== Cavia porcellus Solute carrier family 44 member 1 (SLC44A1) [A0A286Y1L6] ==

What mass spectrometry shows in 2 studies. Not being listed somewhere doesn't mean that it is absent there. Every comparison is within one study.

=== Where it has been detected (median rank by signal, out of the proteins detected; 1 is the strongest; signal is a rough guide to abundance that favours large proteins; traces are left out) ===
* sclera  rank 1100 of 6100 (1 study)
* cochlea  rank 620 of 1300 (1 study)
* choroid  rank 1900 of 6700 (1 study)
* retina  rank 4300 of 6600 (1 study)